**Mus musculus Wrap73, WD repeat-containing protein WRAP73**

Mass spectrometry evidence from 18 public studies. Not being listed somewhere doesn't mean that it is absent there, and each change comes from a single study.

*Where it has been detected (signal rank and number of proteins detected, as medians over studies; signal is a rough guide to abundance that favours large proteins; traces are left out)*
naive CD4+ T cells [#2500 of 4500 (1 study)]
activated CD4+ T cells [#2700 of 4800 (1 study)]
round spermatids [#3800 of 7000 (1 study)]
Hepa 1-6 cells [#4100 of 7800 (1 study)]
testis [#4800 of 9500 (2 studies, 4500 to 5100)]
CD8+ T cells [#4300 of 7500 (2 studies, 4000 to 4600)]
spleen [#4500 of 8300 (1 study)]
intestine [#4500 of 8000 (1 study)]
glomeruli [#5600 of 9700 (1 study)]
Th2 cells [#4800 of 7100 (1 study)]
lung [#5200 of 7900 (1 study)]
thoracic aorta [#5200 of 7900 (1 study)]
CD4+ T cells [#5200 of 7500 (2 studies, 5100 to 5300)]
thalamus [#5800 of 8800 (1 study)]

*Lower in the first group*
B cells purified from lymph nodes of adult C57BL/6 mice | anti-CD40 + IL-4 (40 h) vs naive | 1.7-fold (n=3)
B cells purified from lymph nodes of adult C57BL/6 mice | anti-IgM (40 h) vs naive | 3-fold (n=3)
B cells purified from lymph nodes of adult C57BL/6 mice | anti-IgM + anti-CD40 (40 h) vs naive | 2.9-fold (n=3)
B cells purified from lymph nodes of adult C57BL/6 mice | anti-IgM + anti-CD40 + IL-4 (40 h) vs naive | 2.4-fold (n=3)
B cells purified from lymph nodes of adult C57BL/6 mice | anti-IgM + IL-4 (40 h) vs naive | 1.8-fold (n=3)
mouse embryonic fibroblasts with wild-type eIF2α (S/S) | 200 nM halofuginone (5 h) vs untreated, in eIF2α S/S cells | 1.4-fold (n=2)
mouse EPP2 pancreatic cancer cells with doxycycline-induced Cas9 | 50 nM rapamycin (40 h) vs DMSO in Ctu1 knockout cells | 1.5-fold (n=5)

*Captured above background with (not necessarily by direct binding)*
biotinylated proteins captured from hippocampal CA1 pyramidal neurons of mice | PSD95 intrabody-TurboID vs control TurboID, AppNL-G-F mice, 1 month | 2.8-fold (n=4)